**arg-6 (Protein arg-6, mitochondrial), Neurospora crassa**

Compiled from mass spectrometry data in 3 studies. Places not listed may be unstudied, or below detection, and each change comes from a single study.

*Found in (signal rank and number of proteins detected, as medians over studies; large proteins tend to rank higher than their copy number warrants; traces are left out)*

mycelium  rank 110 of 3600 (1 study)
conidia  rank 120 of 3600 (1 study)
cultured cells  rank 150 of 3200 (2 studies, 74 to 230)